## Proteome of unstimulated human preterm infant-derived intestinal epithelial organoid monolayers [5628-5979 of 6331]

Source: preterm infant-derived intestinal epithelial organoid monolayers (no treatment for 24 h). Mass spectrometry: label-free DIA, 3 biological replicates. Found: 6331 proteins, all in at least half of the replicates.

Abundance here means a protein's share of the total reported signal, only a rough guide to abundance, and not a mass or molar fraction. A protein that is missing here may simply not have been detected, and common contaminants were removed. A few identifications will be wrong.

| symbol | amount (ppm) |
| --- | --- |
| ZXDB | 2.6 |
| BTN3A3 | 2.6 |
| TTC4 | 2.6 |
| SPECC1 | 2.6 |
| ANAPC7 | 2.6 |
| INTS9 | 2.6 |
| CACNA1A | 2.6 |
| EIF4ENIF1 | 2.6 |
| TAX1BP1 | 2.6 |
| NAA80 | 2.6 |
| TMEM94 | 2.6 |
| TLK1 | 2.6 |
| TRMU | 2.6 |
| CPTP | 2.6 |
| METTL16 | 2.6 |
| RFX1 | 2.6 |
| HERC2 | 2.6 |
| LIAS | 2.6 |
| PIP4K2B | 2.5 |
| ABHD13 | 2.5 |
| SLC29A2 | 2.5 |
| CPEB4 | 2.5 |
| IP6K1 | 2.5 |
| MCM2 | 2.5 |
| ERCC3 | 2.5 |
| ZFP91 | 2.5 |
| FTO | 2.5 |
| TP53BP2 | 2.5 |
| TMEM38A | 2.5 |
| DDX27 | 2.5 |
| CRTC1 | 2.5 |
| TNFRSF21 | 2.5 |
| MUC20 | 2.5 |
| ARHGEF37 | 2.5 |
| RHOB | 2.5 |
| RFFL | 2.5 |
| VEZT | 2.5 |
| TGFBRAP1 | 2.5 |
| C9orf72 | 2.5 |
| ASAH2 | 2.5 |
| EPHB4 | 2.5 |
| BLTP2 | 2.5 |
| EP300 | 2.5 |
| TPBG | 2.5 |
| PIGL | 2.5 |
| MED18 | 2.5 |
| AHR | 2.5 |
| DBR1 | 2.5 |
| DDX24 | 2.5 |
| FILIP1L | 2.5 |
| SPECC1L | 2.4 |
| PDCD11 | 2.4 |
| TRMT1 | 2.4 |
| DNAAF10 | 2.4 |
| CCNL1 | 2.4 |
| ESAM | 2.4 |
| HECTD4 | 2.4 |
| RMDN2 | 2.4 |
| LHFPL2 | 2.4 |
| BMP1 | 2.4 |
| RTF2 | 2.4 |
| CENPVL1/CENPVL3/CENPVL2 | 2.4 |
| CAPS | 2.4 |
| AKT2 | 2.4 |
| WWP2 | 2.4 |
| PIP5K1B | 2.4 |
| PXK | 2.4 |
| ERF | 2.4 |
| COA7 | 2.4 |
| COMMD10 | 2.4 |
| PTPN3 | 2.4 |
| NOL10 | 2.4 |
| TLE1/TLE4 | 2.4 |
| ASF1A | 2.4 |
| SEZ6L2 | 2.4 |
| LPAR2 | 2.4 |
| ZNF609 | 2.4 |
| NID2 | 2.4 |
| B4GAT1 | 2.4 |
| RBM45 | 2.4 |
| ELOA | 2.4 |
| NOL11 | 2.4 |
| RAPGEF6 | 2.4 |
| HERC1 | 2.3 |
| TUSC3 | 2.3 |
| TAB2 | 2.3 |
| LPIN2 | 2.3 |
| MED16 | 2.3 |
| BPTF | 2.3 |
| BRD1 | 2.3 |
| ATP10B | 2.3 |
| DENND4A | 2.3 |
| HOOK3 | 2.3 |
| PI4KB | 2.3 |
| SLC41A2 | 2.3 |
| THTPA | 2.3 |
| HPS5 | 2.3 |
| MAPKAPK5 | 2.3 |
| BOLA1 | 2.3 |
| TBL3 | 2.3 |
| HMG20A | 2.3 |
| RAPGEF2 | 2.3 |
| TARBP2 | 2.3 |
| JAG1 | 2.3 |
| TAF4 | 2.3 |
| PRCC | 2.3 |
| DUS2 | 2.3 |
| PAN3 | 2.3 |
| MUC2 | 2.3 |
| PRKCE | 2.3 |
| RB1 | 2.3 |
| SMYD5 | 2.3 |
| DOP1A | 2.3 |
| CLK3 | 2.3 |
| PCOLCE | 2.3 |
| CMTR1 | 2.3 |
| MED4 | 2.3 |
| MUL1 | 2.2 |
| SNX18 | 2.2 |
| SERAC1 | 2.2 |
| PKN1 | 2.2 |
| DPP8 | 2.2 |
| P3H1 | 2.2 |
| ADCK5 | 2.2 |
| MAGED1 | 2.2 |
| SYTL2 | 2.2 |
| LCN2 | 2.2 |
| RPS6KB1 | 2.2 |
| HDAC7 | 2.2 |
| ZBTB8OS | 2.2 |
| RUFY3 | 2.2 |
| SIPA1L1 | 2.2 |
| TUBGCP6 | 2.2 |
| SPTY2D1 | 2.2 |
| MEN1 | 2.2 |
| RNF113A | 2.2 |
| NHERF2 | 2.2 |
| TRAF7 | 2.2 |
| NUDT15 | 2.2 |
| CNST | 2.2 |
| RASA4B/RASA4 | 2.2 |
| DNAJC9 | 2.2 |
| RUFY2 | 2.2 |
| PPHLN1 | 2.2 |
| ZNF384 | 2.2 |
| PLEKHA2 | 2.2 |
| SNX19 | 2.2 |
| MUC3B | 2.2 |
| RPS6KA4 | 2.2 |
| DYRK1A | 2.1 |
| TBC1D1 | 2.1 |
| TRMT61B | 2.1 |
| DHRS13 | 2.1 |
| SIKE1 | 2.1 |
| PHLDA3 | 2.1 |
| RAB11FIP5 | 2.1 |
| RBM5 | 2.1 |
| MAP3K5 | 2.1 |
| GTF2E2 | 2.1 |
| RBP3 | 2.1 |
| UTP14A | 2.1 |
| LATS1 | 2.1 |
| TIMM17A | 2.1 |
| GPBP1L1 | 2.1 |
| EPG5 | 2.1 |
| EXOC3L4 | 2.1 |
| MED20 | 2.1 |
| CUL7/CUL9 | 2.1 |
| METTL9 | 2.1 |
| TBC1D8 | 2.1 |
| PALD1 | 2.1 |
| NUDT1 | 2.1 |
| CHLSN | 2.1 |
| TMEM9 | 2 |
| MX1 | 2 |
| MORC2 | 2 |
| KCNK5 | 2 |
| SMYD3 | 2 |
| ENPP3 | 2 |
| PACS2 | 2 |
| BCO1 | 2 |
| ZC3H7A | 2 |
| INTS6 | 2 |
| TRANK1 | 2 |
| SPART | 2 |
| TENT4B | 2 |
| PDE8A | 2 |
| AKAP12 | 2 |
| KCTD5 | 2 |
| STARD7 | 2 |
| SYNJ1 | 2 |
| TBC1D7 | 2 |
| SLC30A4 | 2 |
| EXOSC3 | 2 |
| TENT2 | 2 |
| CDC16 | 2 |
| C6orf89 | 2 |
| SENP1 | 2 |
| KYAT1 | 2 |
| AHDC1 | 2 |
| WAC | 2 |
| DGCR8 | 2 |
| PANK2 | 2 |
| ZFYVE27 | 2 |
| USP30 | 2 |
| USP53 | 2 |
| POP4 | 2 |
| KAT7 | 2 |
| SLC39A7 | 2 |
| EEF2K | 2 |
| IQSEC2 | 2 |
| CASP9 | 1.9 |
| LRRC20 | 1.9 |
| ATG14 | 1.9 |
| WDR59 | 1.9 |
| AP4E1 | 1.9 |
| SPIRE1 | 1.9 |
| PRDM2 | 1.9 |
| STRADA | 1.9 |
| ATG101 | 1.9 |
| MAP3K4 | 1.9 |
| AFF4 | 1.9 |
| MTUS1 | 1.9 |
| PITPNC1 | 1.9 |
| INTS13 | 1.9 |
| ALOX15B | 1.9 |
| RAP1GAP2 | 1.9 |
| GGA2 | 1.9 |
| PIKFYVE | 1.9 |
| NFATC2 | 1.9 |
| MED19 | 1.9 |
| UTP18 | 1.9 |
| RIOX1 | 1.9 |
| ACSL6 | 1.9 |
| NAPEPLD | 1.9 |
| RNF31 | 1.9 |
| PUM3 | 1.9 |
| CNTRL | 1.9 |
| ITPR1 | 1.9 |
| STK11IP | 1.9 |
| ORC2 | 1.9 |
| CHPF2 | 1.9 |
| DCAF13 | 1.9 |
| TAOK2 | 1.9 |
| CFB | 1.8 |
| CYHR1 | 1.8 |
| BAZ2B | 1.8 |
| KCNN4 | 1.8 |
| LANCL3 | 1.8 |
| TXLNA | 1.8 |
| ALG14 | 1.8 |
| GNL2 | 1.8 |
| LZTR1 | 1.8 |
| CDC123 | 1.8 |
| CDKAL1 | 1.8 |
| HERPUD1 | 1.8 |
| TDRKH | 1.8 |
| RXRB | 1.8 |
| RAP2C | 1.8 |
| LDB1 | 1.8 |
| COX16 | 1.8 |
| ZNF768 | 1.8 |
| ANAPC5 | 1.8 |
| MON1A | 1.8 |
| NCOA2 | 1.8 |
| TMCO4 | 1.8 |
| FGD6 | 1.8 |
| PRPF18 | 1.8 |
| PDCL | 1.8 |
| MTG1 | 1.8 |
| SLC4A10 | 1.8 |
| YIF1B | 1.8 |
| TBX3 | 1.8 |
| LYRM4 | 1.8 |
| ZFYVE26 | 1.8 |
| SDHAF2 | 1.8 |
| HDDC3 | 1.8 |
| PDE4D | 1.8 |
| MCM3 | 1.7 |
| LMF1 | 1.7 |
| RIPK4 | 1.7 |
| MUC5B | 1.7 |
| SPEN | 1.7 |
| PRR5 | 1.7 |
| HMCES | 1.7 |
| PNISR | 1.7 |
| TMUB2 | 1.7 |
| SPPL2B | 1.7 |
| TBC1D2B | 1.7 |
| MED12 | 1.7 |
| MTRF1L | 1.7 |
| USP6NL | 1.7 |
| PHAX | 1.7 |
| CLASRP | 1.7 |
| RGS3 | 1.7 |
| CDC42SE1 | 1.7 |
| KLF3/KLF12 | 1.7 |
| EHD2 | 1.7 |
| HLTF | 1.7 |
| GNB1L | 1.7 |
| GRPEL2 | 1.7 |
| SLC38A1 | 1.7 |
| ZC3H11B/ZC3H11A | 1.7 |
| RNASE1 | 1.6 |
| TRMT6 | 1.6 |
| IRS1 | 1.6 |
| POLRMT | 1.6 |
| VAMP4 | 1.6 |
| MAP3K20 | 1.6 |
| AP5B1 | 1.6 |
| SH3PXD2B | 1.6 |
| LEPROT | 1.6 |
| NAT2 | 1.6 |
| FOSL2 | 1.6 |
| DEPDC5 | 1.6 |
| TASOR2 | 1.6 |
| JUNB | 1.6 |
| RAI1 | 1.6 |
| NSUN5 | 1.6 |
| HAT1 | 1.6 |
| SMARCD1 | 1.6 |
| SMC5 | 1.6 |
| C1orf43 | 1.6 |
| CFAP298 | 1.6 |
| CDK6 | 1.6 |
| KAT8 | 1.6 |
| CABLES1 | 1.6 |
| AFG1L | 1.6 |
| IRF2 | 1.6 |
| HIP1 | 1.6 |
| DCUN1D3 | 1.6 |
| AP4S1 | 1.6 |
| TMEM139 | 1.6 |
| ZNF830 | 1.6 |
| TNRC6B | 1.6 |
| AMN | 1.5 |
| CACTIN | 1.5 |
| RNF13 | 1.5 |
| PTPRR | 1.5 |
| GSDMA | 1.5 |
| GTF2H2/GTF2H2C | 1.5 |
| CSNK1G1 | 1.5 |
| SHKBP1 | 1.5 |
| ARB2A | 1.5 |
| BRD3 | 1.5 |
| BACH1 | 1.5 |
| NMNAT3 | 1.5 |
| POLD2 | 1.5 |
| WDR70 | 1.5 |
| HELZ | 1.5 |
| TLDC2 | 1.5 |
| BDP1 | 1.5 |